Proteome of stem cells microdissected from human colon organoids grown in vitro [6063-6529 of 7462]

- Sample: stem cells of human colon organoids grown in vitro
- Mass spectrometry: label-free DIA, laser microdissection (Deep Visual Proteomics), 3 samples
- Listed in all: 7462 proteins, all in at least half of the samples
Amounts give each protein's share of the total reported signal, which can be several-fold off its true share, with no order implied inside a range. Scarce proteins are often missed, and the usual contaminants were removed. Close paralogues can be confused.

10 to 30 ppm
ATP-binding cassette sub-family C member 6 (ABCC6); Alpha/beta hydrolase domain-containing protein 17B (ABHD17B); 1-acylglycerol-3-phosphate O-acyltransferase ABHD5 (ABHD5); Histo-blood group ABO system transferase (ABO); Lysosomal acid phosphatase (ACP2); Acylphosphatase-2 (ACYP2); Adhesion G-protein coupled receptor G1 (ADGRG1); ADP-dependent glucokinase (ADPGK); Retinaldehyde dehydrogenase 3 (ALDH1A3); Cytosolic 10-formyltetrahydrofolate dehydrogenase (ALDH1L1); UDP-N-acetylglucosamine transferase subunit ALG14 (ALG14); Alpha-ketoglutarate-dependent dioxygenase alkB homolog 4 (ALKBH4); Anaphase-promoting complex subunit 15 (ANAPC15); Ankyrin-1 (ANK1); Serine/threonine-protein phosphatase 6 regulatory ankyrin repeat subunit C (ANKRD52); AP-1 complex-associated regulatory protein (AP1AR); AP-1 complex subunit sigma-2 (AP1S2); AP-3 complex subunit mu-2 (AP3M2); DNA dC->dU-editing enzyme APOBEC-3G (APOBEC3G); Armadillo-like helical domain-containing protein 3 (ARMH3); Activating transcription factor 7-interacting protein 1 (ATF7IP); Ataxin-1-like (ATXN1L); Autism susceptibility gene 2 protein (AUTS2); Beta-1,3-galactosyltransferase 6 (B3GALT6); N-acetyllactosaminide beta-1,3-N-acetylglucosaminyltransferase 2 (B3GNT2); Class E basic helix-loop-helix protein 40 (BHLHE40); Uncharacterized protein C14orf119 (C14orf119).
UPF0669 protein C6orf120 (C6orf120); Uncharacterized protein C6orf47 (C6orf47); CDK2-associated and cullin domain-containing protein 1 (CACUL1); Calcium-binding and coiled-coil domain-containing protein 1 (CALCOCO1); Endosialin (CD248); Cell division control protein 45 homolog (CDC45); Cell division cycle-associated protein 3 (CDCA3); Cyclin-dependent kinase 16 (CDK16); Centromere protein F (CENPF); Cingulin-like protein 1 (CGNL1); Glutathione-specific gamma-glutamylcyclotransferase 2 (CHAC2); Beta-chimaerin (CHN2); Inhibitor of nuclear factor kappa-B kinase subunit alpha (CHUK); Consortin (CNST); Collagen alpha-1(VII) chain (COL7A1); Coenzyme Q-binding protein COQ10 homolog B, mitochondrial (COQ10B); Carboxypeptidase B2 (CPB2); DNA-directed RNA polymerase III subunit RPC9 (CRCP); Cytochrome b5 reductase 4 (CYB5R4); Cytochrome b-245 chaperone 1 (CYBC1); Cytochrome P450 2C18 (CYP2C18); Cytochrome P450 4F12 (CYP4F12); D-2-hydroxyglutarate dehydrogenase, mitochondrial (D2HGDH); Probable ATP-dependent RNA helicase DDX60 (DDX60); DENN domain-containing protein 1B (DENND1B); Diacylglycerol kinase zeta (DGKZ); Deoxyguanosine kinase, mitochondrial (DGUOK).
Dehydrogenase/reductase SDR family member 13 (DHRS13); Probable ATP-dependent RNA helicase DHX35 (DHX35); Dermokine (DMKN); Dematin (DMTN); DmX-like protein 2 (DMXL2); Dedicator of cytokinesis protein 11 (DOCK11); RNA polymerase II elongation factor ELL (ELL); Engulfment and cell motility protein 1 (ELMO1); Endoplasmic reticulum aminopeptidase 2 (ERAP2); 3'-5' exoribonuclease 1 (ERI1); Glutamate-rich protein 5 (ERICH5); Protein FAM118B (FAM118B); Protein FAM171A1 (FAM171A1); F-box/LRR-repeat protein 15 (FBXL15); F-box only protein 2 (FBXO2); F-box only protein 28 (FBXO28); F-box only protein 4 (FBXO4); Fer-1-like protein 6 (FER1L6); Bis(5'-adenosyl)-triphosphatase (FHIT); Formin-binding protein 1 (FNBP1); Tyrosine-protein kinase Fyn (FYN); Ganglioside-induced differentiation-associated protein 2 (GDAP2); Glutathione hydrolase 6 (GGT6); Protein GPR108 (GPR108); GRAM domain-containing protein 4 (GRAMD4); Glutathione S-transferase Mu 1 (GSTM1); General transcription factor IIH subunit 5 (GTF2H5).
HAUS augmin-like complex subunit 1 (HAUS1); Probable helicase with zinc finger domain (HELZ); Protein HIRA (HIRA); HLA class I histocompatibility antigen, alpha chain E (HLA-E); Biotin--protein ligase (HLCS); Hyaluronan mediated motility receptor (HMMR); Homer protein homolog 1 (HOMER1); GTPase HRas (HRAS); Heat shock 70 kDa protein 13 (HSPA13); Heat shock 70 kDa protein 1-like (HSPA1L); Heat shock protein beta-8 (HSPB8); Interferon gamma receptor 1 (IFNGR1); Interferon-related developmental regulator 2 (IFRD2); Intraflagellar transport protein 74 homolog (IFT74); Chromatin-remodeling ATPase INO80 (INO80); IQ motif and SEC7 domain-containing protein 2 (IQSEC2); Iron-responsive element-binding protein 2 (IREB2); Interferon regulatory factor 2 (IRF2); Iron-sulfur cluster assembly 1 homolog, mitochondrial (ISCA1); Integrin alpha-1 (ITGA1); Inositol-trisphosphate 3-kinase A (ITPKA); Probable JmjC domain-containing histone demethylation protein 2C (JMJD1C); Histone acetyltransferase KAT6A (KAT6A); Lysine-specific demethylase 6A (KDM6A); Kinesin-like protein KIF15 (KIF15); Kinesin-associated protein 3 (KIFAP3); Lysine-rich coiled-coil protein 1 (KRCC1).
Protein KTI12 homolog (KTI12); LINE-1 type transposase domain-containing protein 1 (L1TD1); Purine nucleoside phosphorylase LACC1 (LACC1); Xylosyl- and glucuronyltransferase LARGE2 (LARGE2); Beta-1,3-N-acetylglucosaminyltransferase lunatic fringe (LFNG); Lipoprotein lipase (LPL); Lactoperoxidase (LPO); Protein LRATD1 (LRATD1); DISP complex protein LRCH3 (LRCH3); Transcription factor MafF (MAFF); Mitochondrial assembly of ribosomal large subunit protein 1 (MALSU1); Microtubule-associated protein 1A (MAP1A); Target of rapamycin complex 2 subunit MAPKAP1 (MAPKAP1); Serine/threonine-protein kinase greatwall (MASTL); MBT domain-containing protein 1 (MBTD1); Methylmalonyl-CoA epimerase, mitochondrial (MCEE); Mediator of RNA polymerase II transcription subunit 21 (MED21); Menin (MEN1); Protein-L-histidine N-pros-methyltransferase (METTL9); RNA-binding protein MEX3D (MEX3D); Mitotic deacetylase-associated SANT domain protein (MIDEAS); Ubiquitin carboxyl-terminal hydrolase MINDY-1 (MINDY1); Molybdenum cofactor sulfurase (MOCOS); Vacuolar fusion protein MON1 homolog B (MON1B); Large ribosomal subunit protein bL32m (MRPL32); Large ribosomal subunit protein mL51 (MRPL51); Large ribosomal subunit protein mL52 (MRPL52).
Mitochondrial ribosome-associated GTPase 2 (MTG2); Mitochondrial ubiquitin ligase activator of NFKB 1 (MUL1); Adenine DNA glycosylase (MUTYH); Unconventional myosin-XIX (MYO19); Myogenesis-regulating glycosidase (MYORG); NAD kinase (NADK); N-acyl-phosphatidylethanolamine-hydrolyzing phospholipase D (NAPEPLD); Nuclear receptor coactivator 1 (NCOA1); Neuronal calcium sensor 1 (NCS1); Nuclear factor of activated T-cells 5 (NFAT5); Nuclear transcription factor Y subunit beta (NFYB); Glycylpeptide N-tetradecanoyltransferase 2 (NMT2); Neural proliferation differentiation and control protein 1 (NPDC1); tRNA (cytosine(72)-C(5))-methyltransferase NSUN6 (NSUN6); 7-methylguanosine phosphate-specific 5'-nucleotidase (NT5C3B); 8-oxo-dGDP phosphatase NUDT18 (NUDT18); Kinetochore protein Nuf2 (NUF2); 2'-5'-oligoadenylate synthase-like protein (OASL); Oxysterol-binding protein-related protein 1 (OSBPL1A); Oxidation resistance protein 1 (OXR1); P2X purinoceptor 4 (P2RX4); Protocadherin gamma-C3 (PCDHGC3); PCI domain-containing protein 2 (PCID2); Protein-L-isoaspartate O-methyltransferase domain-containing protein 2 (PCMTD2); Peroxisomal trans-2-enoyl-CoA reductase (PECR); Plasmanylethanolamine desaturase 1 (PEDS1); Peroxisomal membrane protein PEX13 (PEX13).
Histone lysine demethylase PHF8 (PHF8); Phosphatidylinositol 4-kinase beta (PI4KB); Phosphatidylinositol 4-phosphate 5-kinase type-1 alpha (PIP5K1A); 1-phosphatidylinositol 4,5-bisphosphate phosphodiesterase gamma-2 (PLCG2); Calcium-independent phospholipase A2-gamma (PNPLA8); Inositol hexakisphosphate and diphosphoinositol-pentakisphosphate kinase 1 (PPIP5K1); Protein phosphatase 1L (PPM1L); Protease-associated domain-containing protein 1 (PRADC1); Proline dehydrogenase 1, mitochondrial (PRODH); Proteasome assembly chaperone 3 (PSMG3); Protein prenyltransferase alpha subunit repeat-containing protein 1 (PTAR1); Phosphatidylserine synthase 2 (PTDSS2); Tyrosine-protein phosphatase non-receptor type 9 (PTPN9); Rab11 family-interacting protein 4 (RAB11FIP4); Ribokinase (RBKS); Roquin-1 (RC3H1); Receptor expression-enhancing protein 3 (REEP3); Reticulophagy regulator 2 (RETREG2); DNA-binding protein RFX5 (RFX5); RecQ-mediated genome instability protein 2 (RMI2); E3 ubiquitin-protein ligase RNF14 (RNF14); Ribosomal protein eL22-like (RPL22L1); Lysine-specific demethylase RSBN1L (RSBN1L); Myotubularin-related protein 13 (SBF2); Retinoid-inducible serine carboxypeptidase (SCPEP1); Epimerase family protein SDR39U1 (SDR39U1); Selenocysteine insertion sequence-binding protein 2-like (SECISBP2L).
Semaphorin-4D (SEMA4D); SH2 domain-containing protein 3A (SH2D3A); Natural resistance-associated macrophage protein 2 (SLC11A2); Sodium-dependent phosphate transporter 2 (SLC20A2); Peroxisomal membrane protein PMP34 (SLC25A17); Mitochondrial glutathione transporter SLC25A40 (SLC25A40); Sodium- and chloride-dependent creatine transporter 1 (SLC6A8); Y+L amino acid transporter 2 (SLC7A6); Sorting nexin-25 (SNX25); Sphingosine kinase 2 (SPHK2); SLIT-ROBO Rho GTPase-activating protein 2 (SRGAP2); Beta-galactoside alpha-2,6-sialyltransferase 1 (ST6GAL1); Steryl-sulfatase (STS); TBC1 domain family member 1 (TBC1D1); TBC1 domain family member 9 (TBC1D9); TBC domain-containing protein kinase-like protein (TBCK); TATA-box-binding protein (TBP); Tandem C2 domains nuclear protein (TC2N); Transcription factor E2-alpha (TCF3); Transcription factor Dp-1 (TFDP1); 52 kDa repressor of the inhibitor of the protein kinase (THAP12); Protein TMED8 (TMED8); Transmembrane protein 106B (TMEM106B); Transmembrane protease serine 2 (TMPRSS2); Tumor necrosis factor alpha-induced protein 8 (TNFAIP8); Non-receptor tyrosine-protein kinase TNK1 (TNK1); Torsin-2A (TOR2A).
EKC/KEOPS complex subunit TPRKB (TPRKB); Tribbles homolog 3 (TRIB3); Tripartite motif-containing protein 3 (TRIM3); E3 ubiquitin-protein ligase TRIM41 (TRIM41); Mitochondrial tRNA-specific 2-thiouridylase 1 (TRMU); Tetraspanin-15 (TSPAN15); Tubulin beta-4A chain (TUBB4A); tRNA wybutosine-synthesizing protein 5 (TYW5); Ubiquitin-like protein 7 (UBL7); Upstream stimulatory factor 2 (USF2); Ubiquitin carboxyl-terminal hydrolase 3 (USP3); von Hippel-Lindau disease tumor suppressor (VHL); V-set and immunoglobulin domain-containing protein 2 (VSIG2); V-set and immunoglobulin domain-containing protein 8 (VSIG8); WD repeat-containing protein 91 (WDR91); Exportin-6 (XPO6); Xylosyltransferase 2 (XYLT2); Endoribonuclease YbeY (YBEY); YEATS domain-containing protein 2 (YEATS2); Protein zer-1 homolog (ZER1); Zinc finger CCCH-type with G patch domain-containing protein (ZGPAT); Zinc finger protein 395 (ZNF395); Zinc finger protein 414 (ZNF414); Protein zwilch homolog (ZWILCH).

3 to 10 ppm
ATP-binding cassette sub-family D member 1 (ABCD1); Tyrosine-protein kinase ABL1 (ABL1); Lysophosphatidic acid phosphatase type 6 (ACP6); Acid phosphatase type 7 (ACP7); Adenosine deaminase (ADA); Adenylate cyclase type 6 (ADCY6); Arf-GAP domain and FG repeat-containing protein 2 (AGFG2); Aryl hydrocarbon receptor (AHR); RAC-alpha serine/threonine-protein kinase (AKT1); Dolichyl pyrophosphate Man9GlcNAc2 alpha-1,3-glucosyltransferase (ALG6); Serine/threonine-protein phosphatase 6 regulatory ankyrin repeat subunit B (ANKRD44); Aprataxin and PNK-like factor (APLF); DNA dC->dU-editing enzyme APOBEC-3B (APOBEC3B); AT-rich interactive domain-containing protein 4B (ARID4B); Histone chaperone ASF1B (ASF1B); Cyclic AMP-dependent transcription factor ATF-2 (ATF2); Atlastin-1 (ATL1); Phospholipid-transporting ATPase IG (ATP11C); Bcl-2 homologous antagonist/killer (BAK1).
Protein BANP (BANP); Brain acid soluble protein 1 (BASP1); BLOC-1-related complex subunit 8 (BORCS8); BRCA1-associated protein (BRAP); Peregrin (BRPF1); Complement C1r subcomponent (C1R); Carbonic anhydrase 6 (CA6); Calcium-binding and coiled-coil domain-containing protein 2 (CALCOCO2); Calpain-9 (CAPN9); Caspase recruitment domain-containing protein 10 (CARD10); Protein CASC3 (CASC3); Caspase-10 (CASP10); Caspase-2 (CASP2); Coiled-coil domain-containing protein 117 (CCDC117); Coiled-coil domain-containing protein 28A (CCDC28A); Cyclin-T2 (CCNT2); Translation initiation factor eIF2 assembly protein (CDC123); Cadherin-related family member 1 (CDHR1); Cyclin-dependent kinase 19 (CDK19).
Cerebellar degeneration-related protein 2 (CDR2); Cilia- and flagella-associated protein 36 (CFAP36); Cofilin-2 (CFL2); Chromatin assembly factor 1 subunit A (CHAF1A); Chromodomain-helicase-DNA-binding protein 7 (CHD7); Choline/ethanolamine kinase (CHKB); H(+)/Cl(-) exchange transporter 7 (CLCN7); Protein CLEC16A (CLEC16A); Clarin-3 (CLRN3); Cap-specific mRNA (nucleoside-2'-O-)-methyltransferase 2 (CMTR2); Centrobin (CNTROB); COMM domain-containing protein 7 (COMMD7); Cytochrome c oxidase assembly protein COX11, mitochondrial (COX11); Cellular retinoic acid-binding protein 1 (CRABP1); CRACD-like protein (CRACDL); Death domain-containing protein CRADD (CRADD); Beta/gamma crystallin domain-containing protein 2 (CRYBG2); CTD nuclear envelope phosphatase 1 (CTDNEP1); Disheveled-associated activator of morphogenesis 1 (DAAM1).
ATP-dependent RNA helicase DDX55 (DDX55); Protein DENND6A (DENND6A); Microprocessor complex subunit DGCR8 (DGCR8); Divergent protein kinase domain 2A (DIPK2A); Dynamin-binding protein (DNMBP); Ribonuclease 3 (DROSHA); Dystrobrevin alpha (DTNA); tRNA-dihydrouridine(20) synthase [NAD(P)+]-like (DUS2); ETS homologous factor (EHF); Fas apoptotic inhibitory molecule 1 (FAIM); Protein FAM83E (FAM83E); Fanconi anemia group G protein (FANCG); F-box only protein 42 (FBXO42); F-box/SPRY domain-containing protein 1 (FBXO45); Four and a half LIM domains protein 1 (FHL1); Four and a half LIM domains protein 3 (FHL3); GRB10-interacting GYF protein 1 (GIGYF1); Glucosamine-6-phosphate deaminase 2 (GNPDA2); G patch domain-containing protein 11 (GPATCH11).
Vasculin-like protein 1 (GPBP1L1); Glycerophosphocholine phosphodiesterase GPCPD1 (GPCPD1); Glutathione S-transferase Mu 2 (GSTM2); HAUS augmin-like complex subunit 3 (HAUS3); Histone deacetylase 4 (HDAC4); Hexokinase-3 (HK3); Hexokinase HKDC1 (HKDC1); High mobility group nucleosome-binding domain-containing protein 4 (HMGN4); HMG domain-containing protein 4 (HMGXB4); Homer protein homolog 3 (HOMER3); 17-beta-hydroxysteroid dehydrogenase type 2 (HSD17B2); Heat shock 70 kDa protein 12B (HSPA12B); Serine protease HTRA1 (HTRA1); Protein-S-isoprenylcysteine O-methyltransferase (ICMT); Inhibitor of nuclear factor kappa-B kinase subunit beta (IKBKB); Alpha-internexin (INA); Inhibitor of growth protein 1 (ING1); Inositol polyphosphate-4-phosphatase type I A (INPP4A); Integrator complex subunit 15 (INTS15).
Importin-13 (IPO13); Importin-8 (IPO8); Interleukin-1 receptor-associated kinase 1 (IRAK1); Integrin beta-7 (ITGB7); Iodotyrosine deiodinase 1 (IYD); Bifunctional peptidase and (3S)-lysyl hydroxylase JMJD7 (JMJD7); Transcription factor Jun (JUN); Histone acetyltransferase KAT6B (KAT6B); Histone acetyltransferase KAT7 (KAT7); Katanin p60 ATPase-containing subunit A1 (KATNA1); Kelch repeat and BTB domain-containing protein 4 (KBTBD4); Voltage-gated inwardly rectifying potassium channel KCNH2 (KCNH2); BTB/POZ domain-containing protein KCTD18 (KCTD18); ER lumen protein-retaining receptor 2 (KDELR2); Keratinocyte differentiation factor 1 (KDF1); Lysine-specific demethylase 4C (KDM4C); Lysine-specific demethylase 5A (KDM5A); KH domain-containing, RNA-binding, signal transduction-associated protein 3 (KHDRBS3); Putative monooxygenase p33MONOX (KIAA1191).
Kinesin-like protein KIF14 (KIF14); Kinesin-like protein KIF3A (KIF3A); Histone-lysine N-methyltransferase 2A (KMT2A); Histone-lysine N-methyltransferase 2C (KMT2C); Lethal(3)malignant brain tumor-like protein 3 (L3MBTL3); Serine/threonine-protein kinase LATS1 (LATS1); Protein LIAT1 (LIAT1); Volume-regulated anion channel subunit LRRC8A (LRRC8A); Volume-regulated anion channel subunit LRRC8D (LRRC8D); LYR motif-containing protein 2 (LYRM2); LysM and putative peptidoglycan-binding domain-containing protein 2 (LYSMD2); Mitogen-activated protein kinase kinase kinase 5 (MAP3K5); Cell surface glycoprotein MUC18 (MCAM); Melanotransferrin (MELTF); Mesoderm-specific transcript homolog protein (MEST); Major facilitator superfamily domain-containing protein 9 (MFSD9); E3 ubiquitin-protein ligase MIB1 (MIB1); MIF4G domain-containing protein (MIF4GD); Muskelin (MKLN1).
E3 ubiquitin-protein ligase makorin-1 (MKRN1); Mixed lineage kinase domain-like protein (MLKL); Protein ENL (MLLT1); Melanophilin (MLPH); Motile sperm domain-containing protein 2 (MOSPD2); Small ribosomal subunit protein bS18m (MRPS18C); 5-taurinomethyluridine-[tRNA] synthase subunit MTO1, mitochondrial (MTO1); Interferon-induced GTP-binding protein Mx2 (MX2); SOSS complex subunit B1 (NABP2); Neurochondrin (NCDN); Enhancer of filamentation 1 (NEDD9); Serine/threonine-protein kinase Nek6 (NEK6); Sialidase-1 (NEU1); Neugrin (NGRN); Nuclear receptor-binding factor 2 (NRBF2); Kinetochore-associated protein NSL1 homolog (NSL1); Oxysterol-binding protein-related protein 2 (OSBPL2); Oligosaccharyltransferase complex subunit OSTC (OSTC); Phosphofurin acidic cluster sorting protein 2 (PACS2).
Phosphoprotein associated with glycosphingolipid-enriched microdomains 1 (PAG1); Paralemmin-3 (PALM3); 3-phosphoinositide-dependent protein kinase 1 (PDPK1); Polyhomeotic-like protein 3 (PHC3); Progesterone-induced-blocking factor 1 (PIBF1); Cytosolic phospholipase A2 zeta (PLA2G4F); Phospholipase D2 (PLD2); Pogo transposable element with KRAB domain (POGK); DNA polymerase iota (POLI); DNA-directed RNA polymerase II subunit GRINL1A (POLR2M); Protein O-linked-mannose beta-1,2-N-acetylglucosaminyltransferase 1 (POMGNT1); Protein phosphatase 1 regulatory subunit 37 (PPP1R37); Lysosomal Pro-X carboxypeptidase (PRCP); Prominin-2 (PROM2); Receptor-type tyrosine-protein phosphatase H (PTPRH); Poliovirus receptor (PVR); Rab9 effector protein with kelch motifs (RABEPK); Ras-related protein Rap-2a (RAP2A); RNA-binding motif, single-stranded-interacting protein 2 (RBMS2).
REST corepressor 2 (RCOR2); Serine/threonine-protein kinase RIO1 (RIOK1); E3 ubiquitin-protein ligase RNF169 (RNF169); Ras-related GTP-binding protein C (RRAGC); Ribosomal RNA processing protein 36 homolog (RRP36); Secretogranin-3 (SCG3); Syntenin-2 (SDCBP2); Selenoprotein P (SELENOP); Sideroflexin-5 (SFXN5); SH2 domain-containing adapter protein B (SHB); Isoform of Q7M4L6, SH2 domain-containing adapter protein F (SHF); Spindle and kinetochore-associated protein 3 (SKA3); S-phase kinase-associated protein 2 (SKP2); Zinc transporter 6 (SLC30A6); Solute carrier family 35 member F5 (SLC35F5); Choline transporter-like protein 3 (SLC44A3); Choline transporter-like protein 4 (SLC44A4); SWI/SNF-related matrix-associated actin-dependent regulator of chromatin subfamily A containing DEAD/H box 1 (SMARCAD1); Telomerase-binding protein EST1A (SMG6).
Sperm surface protein Sp17 (SPA17); Spindle and centriole-associated protein 1 (SPICE1); StAR-related lipid transfer protein 7, mitochondrial (STARD7); STING ER exit protein (STEEP1); Syntaxin-19 (STX19); Transcription initiation factor TFIID subunit 4 (TAF4); TATA box-binding protein-like 1 (TBPL1); Transcription factor 12 (TCF12); Homeobox protein TGIF1 (TGIF1); Protein timeless homolog (TIMELESS); Transmembrane channel-like protein 5 (TMC5); Transmembrane protein 230 (TMEM230); Tumor necrosis factor alpha-induced protein 2 (TNFAIP2); Torsin-1B (TOR1B); TNF receptor-associated factor 4 (TRAF4); E3 ubiquitin-protein ligase TRIM22 (TRIM22); tRNA-splicing endonuclease subunit Sen2 (TSEN2); Tetratricopeptide repeat protein 17 (TTC17); Tetratricopeptide repeat protein 9A (TTC9).
Peroxisomal leader peptide-processing protease (TYSND1); Ubiquitin domain-containing protein 2 (UBTD2); UBX domain-containing protein 2A (UBXN2A); Ubiquitin-related modifier 1 (URM1); Ubiquitin carboxyl-terminal hydrolase 16 (USP16); Ubiquitin carboxyl-terminal hydrolase 25 (USP25); Vacuolar ATPase assembly protein VMA22 (VMA22); WD repeat domain phosphoinositide-interacting protein 1 (WIPI1); Protein wntless homolog (WLS); Protein YIPF5 (YIPF5); E3 SUMO-protein ligase ZBED1 (ZBED1); Protein archease (ZBTB8OS); Zinc finger CCCH domain-containing protein 6 (ZC3H6); Palmitoyltransferase ZDHHC3 (ZDHHC3); Zinc fingers and homeoboxes protein 2 (ZHX2); Zinc finger MIZ domain-containing protein 2 (ZMIZ2); Zinc finger protein 592 (ZNF592); Zinc finger protein 768 (ZNF768).